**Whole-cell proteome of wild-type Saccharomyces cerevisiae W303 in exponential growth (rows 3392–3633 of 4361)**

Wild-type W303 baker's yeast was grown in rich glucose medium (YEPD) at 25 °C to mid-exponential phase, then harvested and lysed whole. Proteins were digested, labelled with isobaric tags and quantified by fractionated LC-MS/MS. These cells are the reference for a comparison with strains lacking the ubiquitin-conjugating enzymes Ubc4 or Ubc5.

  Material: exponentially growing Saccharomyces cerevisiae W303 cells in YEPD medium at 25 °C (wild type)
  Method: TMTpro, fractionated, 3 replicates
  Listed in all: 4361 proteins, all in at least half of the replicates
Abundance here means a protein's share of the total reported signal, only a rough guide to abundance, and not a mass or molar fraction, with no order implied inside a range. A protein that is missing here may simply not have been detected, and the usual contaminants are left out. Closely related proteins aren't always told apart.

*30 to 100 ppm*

| Gene | Accession | Protein name |
| --- | --- | --- |
| AGX1 | P43567 | Alanine--glyoxylate aminotransferase 1 |
| AIR2 | Q12476 | Protein AIR2 |
| ALG13 | P53178 | UDP-N-acetylglucosamine transferase subunit ALG13 |
| APP1 | P53933 | Phosphatidate phosphatase APP1 |
| ASH1 | P34233 | Transcriptional regulatory protein ASH1 |
| CBS2 | P14905 | Cytochrome B translational activator CBS2 |
| COA6 | Q3E846 | Cytochrome c oxidase assembly factor 6 |
| COS6 | P53344 | Protein COS6 |
| CST26 | P38226 | 2-acyl-1-lysophosphatidylinositol acyltransferase |
| DIB1 | Q06819 | Spliceosomal protein DIB1 |
| DOT1 | Q04089 | Histone-lysine N-methyltransferase, H3 lysine-79 specific |
| DSS4 | P32601 | Protein DSS4 |
| ECM2 | P38241 | Pre-mRNA-splicing factor SLT11 |
| ECM22 | Q05958 | Sterol regulatory element-binding protein ECM22 |
| ECM3 | Q99252 | Protein ECM3 |
| ERV1 | P27882 | Mitochondrial FAD-linked sulfhydryl oxidase ERV1 |
| ESA1 | Q08649 | Histone acetyltransferase ESA1 |
| FAR10 | Q06001 | Factor arrest protein 10 |
| FCF1 | Q05498 | rRNA-processing protein FCF1 |
| GEP7 | P53171 | Genetic interactor of prohibitin 7, mitochondrial |
| GYP8 | P43570 | GTPase-activating protein GYP8 |
| HNT2 | P49775 | Bis(5'-adenosyl)-triphosphatase |
| INN1 | P53901 | Ingression protein 1 |
| IPT1 | P38954 | Inositolphosphotransferase 1 |
| KXD1 | P53158 | Biogenesis of lysosome-related organelles complex 1 subunit KXD1 |
| LCL2 | Q08045 | Long chronological lifespan protein 2 |
| MRPL36 | P36531 | Large ribosomal subunit protein bL31m |
| MRPS16 | Q02608 | Small ribosomal subunit protein bS16m |
| MTC4 | P38335 | Maintenance of telomere capping protein 4 |
| NIS1 | P53939 | Protein NIS1 |
| NVJ1 | P38881 | Nucleus-vacuole junction protein 1 |
| OPY1 | P38271 | Pleckstrin homology domain protein OPY1 |
| OXP1 | P28273 | 5-oxoprolinase |
| PAM17 | P36147 | Presequence translocated-associated motor subunit PAM17, mitochondrial |
| PER1 | P25625 | Protein PER1 |
| PFS2 | P42841 | Polyadenylation factor subunit 2 |
| PML39 | Q03760 | Pre-mRNA leakage protein 39 |
| PTP3 | P40048 | Tyrosine-protein phosphatase 3 |
| PUS6 | P53294 | tRNA pseudouridine(31) synthase |
| RKM5 | Q12367 | Ribosomal lysine N-methyltransferase 5 |
| RLM1 | Q12224 | Transcription factor RLM1 |
| RSM26 | P47141 | Small ribosomal subunit protein mS42 |
| SEN34 | P39707 | tRNA-splicing endonuclease subunit SEN34 |
| SHY1 | P53266 | Cytochrome oxidase assembly protein SHY1 |
| SNU23 | Q12368 | 23 kDa U4/U6.U5 small nuclear ribonucleoprotein component |
| SPP382 | Q06411 | Pre-mRNA-splicing factor SPP382 |
| STB6 | P36085 | Protein STB6 |
| TGS1 | Q12052 | Trimethylguanosine synthase |
| THI6 | P41835 | Thiamine biosynthetic bifunctional enzyme |
| TUL1 | P36096 | Transmembrane E3 ubiquitin-protein ligase 1 |
| UTH1 | P36135 | Probable secreted beta-glucosidase UTH1 |
| VHC1 | P38329 | Vacuolar cation-chloride cotransporter 1 |
| YAF9 | P53930 | Protein AF-9 homolog |
| YCH1 | P42937 | CDC25-like phosphatase YCH1 |
| YDR286C | Q05530 | Glutaredoxin-like protein YDR286C |
| YDR381C-A | Q3E6R5 | Uncharacterized mitochondrial outer membrane protein YDR381C-A |
| YGL159W | P53110 | Uncharacterized protein YGL159W |
| YHR033W | P38690 | Uncharacterized protein YHR033W |
| YIP5 | P53108 | Protein YIP5 |
| YLR361C-A | Q3E795 | Uncharacterized protein YLR361C-A |
| YNG2 | P38806 | Chromatin modification-related protein YNG2 |
| YNL320W | P42840 | Uncharacterized membrane protein YNL320W |

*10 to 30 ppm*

| Gene | Accession | Name |
| --- | --- | --- |
| AAR2 | P32357 | A1 cistron-splicing factor AAR2 |
| ADE17 | P38009 | Bifunctional purine biosynthesis protein ADE17 |
| AHC1 | Q12433 | Protein AHC1 |
| AIM32 | Q04689 | Altered inheritance of mitochondria protein 32 |
| ALK1 | P43633 | Serine/threonine-protein kinase Haspin homolog ALK1 |
| AMN1 | P38285 | Antagonist of mitotic exit network protein 1 |
| ANY1 | Q03687 | Scramblase ANY1 |
| AQR1 | P53943 | Probable transporter AQR1 |
| ATG17 | Q06410 | Autophagy-related protein 17 |
| ATG2 | P53855 | Autophagy-related protein 2 |
| ATG33 | Q06485 | Autophagy-related protein 33 |
| ATP14 | Q12349 | ATP synthase subunit H, mitochondrial |
| BET1 | P22804 | Protein transport protein BET1 |
| BIG1 | P38813 | Protein BIG1 |
| BIM1 | P40013 | Protein BIM1 |
| BLI1 | P35727 | Biogenesis of lysosome-related organelles complex 1 subunit BLI1 |
| BRR1 | Q99177 | Pre-mRNA-splicing factor BRR1 |
| BST1 | P43571 | GPI inositol-deacylase |
| BUB3 | P26449 | Spindle assembly checkpoint protein BUB3 |
| BUD8 | P41698 | Bud site selection protein 8 |
| CDC27 | P38042 | Anaphase-promoting complex subunit CDC27 |
| CDC31 | P06704 | Cell division control protein 31 |
| CDC36 | P06100 | General negative regulator of transcription subunit 2 |
| CDC43 | P18898 | Geranylgeranyl transferase type-1 subunit beta |
| CDC45 | Q08032 | Cell division control protein 45 |
| CDC5 | P32562 | Cell cycle serine/threonine-protein kinase CDC5/MSD2 |
| CDC7 | P06243 | Cell division control protein 7 |
| CEM1 | P39525 | 3-oxoacyl-[acyl-carrier-protein] synthase homolog |
| CHS6 | P40955 | Chitin biosynthesis protein CHS6 |
| CIN1 | P40987 | Chromosome instability protein 1 |
| CNB1 | P25296 | Calcineurin subunit B |
| COT1 | P32798 | Vacuolar zinc transporter COT1 |
| COX9 | P07255 | Cytochrome c oxidase subunit 9, mitochondrial |
| CRG1 | P38892 | Probable S-adenosylmethionine-dependent methyltransferase CRG1 |
| CSA1 | Q06616 | CDC5 pindle pole body anchor protein 1 |
| CTK2 | P46962 | CTD kinase subunit beta |
| CTM1 | P38818 | Cytochrome c lysine N-methyltransferase 1 |
| CUS2 | P53830 | Cold sensitive U2 snRNA suppressor 2 |
| CYC2 | P38909 | Cytochrome c mitochondrial import factor CYC2 |
| DFG5 | Q05031 | Mannan endo-1,6-alpha-mannosidase DFG5 |
| DNA2 | P38859 | DNA replication ATP-dependent helicase/nuclease DNA2 |
| DUO1 | P53168 | DASH complex subunit DUO1 |
| EAF5 | P39995 | Chromatin modification-related protein EAF5 |
| EDC1 | P53080 | Enhancer of mRNA-decapping protein 1 |
| ELM1 | P32801 | Serine/threonine-protein kinase ELM1 |
| EMA19 | Q12155 | Efficient mitochondria targeting-associated protein 19 |
| ENV11 | P53246 | Late endosome and vacuole interface protein 11 |
| EXO5 | P38289 | Exonuclease V, mitochondrial |
| FIN1 | Q03898 | Filament protein FIN1 |
| FLC3 | P53121 | Putative flavin carrier protein 3 |
| FMP30 | Q02883 | N-acyl-phosphatidylethanolamine-hydrolyzing phospholipase D, mitochondrial |
| FRQ1 | Q06389 | Calcium-binding protein NCS-1 |
| FUB1 | P25659 | Silencing boundary-establishment protein FUB1 |
| FYV4 | P38783 | Small ribosomal subunit protein mS41 |
| FYV7 | Q12247 | rRNA-processing protein FYV7 |
| GEP4 | P38812 | Phosphatidylglycerophosphatase GEP4, mitochondrial |
| GFD1 | Q04839 | mRNA transport factor GFD1 |
| GFD2 | P25370 | Good for full DBP5 activity protein 2 |
| GPB1 | Q08886 | Guanine nucleotide-binding protein subunit beta 1 |
| GPI10 | P30777 | GPI mannosyltransferase 3 |
| GPI14 | P47088 | GPI mannosyltransferase 1 |
| GRS2 | Q06817 | Glycine--tRNA ligase 2 |
| GRX8 | Q05926 | Glutaredoxin-8 |
| GUF1 | P46943 | Translation factor GUF1, mitochondrial |
| HMI1 | Q12039 | ATP-dependent DNA helicase HMI1, mitochondrial |
| HNM1 | P19807 | Choline transporter |
| HST2 | P53686 | NAD-dependent protein deacetylase HST2 |
| HSV2 | P50079 | SVP1-like protein 2 |
| ICL1 | P28240 | Isocitrate lyase |
| INO4 | P13902 | Protein INO4 |
| ISA1 | Q07821 | Iron-sulfur assembly protein 1 |
| ISU2 | Q12056 | Iron sulfur cluster assembly protein 2, mitochondrial |
| IWR1 | Q07532 | RNA polymerase II nuclear localization protein IWR1 |
| KRE28 | Q04431 | Outer kinetochore KNL1 complex subunit KRE28 |
| KRE9 | P39005 | Cell wall synthesis protein KRE9 |
| KTR7 | P40504 | Probable mannosyltransferase KTR7 |
| LAA2 | P32788 | Clathrin adapter accessory protein LAA2 |
| LAM4 | P38800 | Membrane-anchored lipid-binding protein LAM4 |
| LAS21 | P40367 | GPI ethanolamine phosphate transferase 2 |
| LDO45 | P40218 | Lipid droplet organization protein LDO45 |
| LRE1 | P25579 | Laminarase-resistance protein LRE1 |
| MAK31 | P23059 | N-alpha-acetyltransferase 38, NatC auxiliary subunit |
| MAL32 | P38158 | Alpha-glucosidase MAL32 |
| MAM1 | P40065 | Monopolin complex subunit MAM1 |
| MCP2 | Q06567 | ABC1 family protein MCP2 |
| MDE1 | P47095 | Methylthioribulose-1-phosphate dehydratase |
| MDJ2 | P42834 | Mitochondrial DnaJ homolog 2 |
| MEF2 | P39677 | Ribosome-releasing factor 2, mitochondrial |
| MET2 | P08465 | Homoserine O-acetyltransferase |
| MET4 | P32389 | Transcriptional activator of sulfur metabolism MET4 |
| MFG1 | Q07684 | Morphogenetic regulator of filamentous growth protein 1 |
| MID2 | P36027 | Cell wall integrity sensor MID2 |
| MIL1 | P43564 | Probable lipase MIL1 |
| MIT1 | P40002 | Transcriptional regulator MIT1 |
| MKK2 | P32491 | MAP kinase kinase MKK2/SSP33 |
| MLF3 | P32047 | Protein MLF3 |
| MME1 | Q03829 | Mitochondrial magnesium exporter 1 |
| MMT2 | Q08970 | Mitochondrial metal transporter 2 |
| MSS1 | P32559 | tRNA modification GTPase MSS1, mitochondrial |
| NAT5 | Q08689 | N-alpha-acetyltransferase NAT5 |
| NIP100 | P33420 | Protein NIP100 |
| NPC2 | Q12408 | Phosphatidylglycerol/phosphatidylinositol transfer protein |
| NSE4 | P43124 | Non-structural maintenance of chromosome element 4 |
| NUT2 | Q06213 | Mediator of RNA polymerase II transcription subunit 10 |
| OAF1 | P39720 | Oleate-activated transcription factor 1 |
| OXR1 | Q08952 | Oxidation resistance protein 1 |
| PAC2 | P39937 | Protein PAC2 |
| PCK1 | P10963 | Phosphoenolpyruvate carboxykinase (ATP) |
| PCL10 | P53124 | PHO85 cyclin-10 |
| PGD1 | P40356 | Mediator of RNA polymerase II transcription subunit 3 |
| POP7 | P38291 | Ribonucleases P/MRP protein subunit POP7 |
| PPG1 | P32838 | Serine/threonine-protein phosphatase PP2A-like PPG1 |
| PSR2 | Q07949 | Probable phosphatase PSR2 |
| PUT4 | P15380 | Proline-specific permease |
| PXP1 | P39994 | 2-hydroxyacyl-CoA lyase |
| PXP2 | P47148 | Peroxisomal protein 2 |
| RAD1 | P06777 | DNA repair protein RAD1 |
| RAD10 | P06838 | DNA repair protein RAD10 |
| RAD33 | Q04231 | DNA repair protein RAD33 |
| RAD52 | P06778 | DNA repair and recombination protein RAD52 |
| RBS1 | Q05672 | RNA-binding suppressor of PAS kinase protein 1 |
| RFA3 | P26755 | Replication factor A protein 3 |
| RFX1 | P48743 | RFX-like DNA-binding protein RFX1 |
| RNY1 | Q02933 | Ribonuclease T2-like |
| RPA12 | P32529 | DNA-directed RNA polymerase I subunit RPA12 |
| RPC19 | P28000 | DNA-directed RNA polymerases I and III subunit RPAC2 |
| RTS2 | P40962 | Zinc finger protein RTS2 |
| RXT3 | Q07458 | Transcriptional regulatory protein RXT3 |
| SAT4 | P25333 | Serine/threonine-protein kinase HAL4/SAT4 |
| SIM1 | P40472 | Probable secreted beta-glucosidase SIM1 |
| SIW14 | P53965 | Inositol diphosphatase SIW14 |
| SKN1 | P33336 | Beta-glucan synthesis-associated protein SKN1 |
| SKO1 | Q02100 | CRE-binding bZIP protein SKO1 |
| SLM2 | P53955 | Phosphatidylinositol 4,5-bisphosphate-binding protein SLM2 |
| SLM3 | Q12093 | Mitochondrial tRNA-specific 2-thiouridylase 1 |
| SLP1 | Q12232 | Uncharacterized protein SLP1 |
| SLY41 | P22215 | Uncharacterized transporter SLY41 |
| SMX2 | P40204 | Small nuclear ribonucleoprotein G |
| SOV1 | Q04748 | Protein SOV1, mitochondrial |
| SPC72 | P39723 | Gamma tubulin complex adapter SPC72 |
| SRB7 | P47822 | Mediator of RNA polymerase II transcription subunit 21 |
| STE14 | P32584 | Protein-S-isoprenylcysteine O-methyltransferase |
| STR3 | P53101 | Cystathionine beta-lyase |
| SWC3 | P31376 | SWR1-complex protein 3 |
| SYN8 | P31377 | Syntaxin-8 |
| TDA10 | P42938 | Probable ATP-dependent kinase TDA10 |
| TNA1 | P53322 | High-affinity nicotinic acid transporter |
| TRM12 | Q04235 | tRNA wybutosine-synthesizing protein 2 |
| TRS33 | Q99394 | Trafficking protein particle complex subunit 33 |
| TSC11 | P40061 | Target of rapamycin complex 2 subunit TSC11 |
| TTI1 | P36097 | TEL2-interacting protein 1 |
| UBP8 | P50102 | Ubiquitin carboxyl-terminal hydrolase 8 |
| USB1 | Q12208 | U6 snRNA phosphodiesterase 1 |
| VHR1 | P40522 | Transcription factor VHR1 |
| VMA3 | P25515 | V-type proton ATPase subunit c |
| VPS15 | P22219 | Serine/threonine-protein kinase VPS15 |
| VPS34 | P22543 | Phosphatidylinositol 3-kinase VPS34 |
| VPS51 | P36116 | Vacuolar protein sorting-associated protein 51 |
| VPS72 | Q03388 | Vacuolar protein sorting-associated protein 72 |
| VPS8 | P39702 | Vacuolar protein sorting-associated protein 8 |
| WHI5 | Q12416 | G1-specific transcriptional repressor WHI5 |
| YBR085C-A | O43137 | Uncharacterized protein YBR085C-A |
| YCR023C | P25351 | Major facilitator superfamily domain-containing protein YCR023C |
| YDR109C | Q04585 | D-ribulokinase YDR109C |
| YER079W | P40052 | Uncharacterized protein YER079W |
| YFR045W | P43617 | Uncharacterized mitochondrial carrier YFR045W |
| YHL018W | P38744 | Putative pterin-4-alpha-carbinolamine dehydratase |
| YIL077C | P40508 | PUP1 protein homolog |
| YJR098C | P47139 | Uncharacterized protein YJR098C |
| YKL075C | P36083 | Uncharacterized protein YKL075C |
| YLR278C | Q05854 | Uncharacterized transcriptional regulatory protein YLR278C |
| YML108W | Q03759 | Uncharacterized protein YML108W |
| YNL058C | P53947 | Vacuolar membrane protein YNL058C |
| YNL193W | P53870 | Uncharacterized protein YNL193W |
| YOL107W | Q12239 | Transmembrane protein 115 homolog |
| YOR111W | Q99210 | dTTP/UTP pyrophosphatase |
| YOR238W | Q08634 | Uncharacterized protein YOR238W |
| YPL109C | Q02981 | ABC1 family protein YPL109C, mitochondrial |
| ZRG17 | P53735 | Protein ZRG17 |
| ZRT2 | Q12436 | Zinc-regulated transporter 2 |